## ENPEP Aminopeptidase, Cavia porcellus

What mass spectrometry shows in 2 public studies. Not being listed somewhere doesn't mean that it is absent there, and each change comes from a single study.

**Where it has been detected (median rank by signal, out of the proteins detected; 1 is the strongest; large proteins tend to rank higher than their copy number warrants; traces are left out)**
choroid [rank 97 of 6700 (1 study)]
sclera [rank 330 of 6100 (1 study)]

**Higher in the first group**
left ventricle free wall of guinea pig hearts | aortic constriction plus isoproterenol heart failure vs sham control | 1.4-fold (n=4)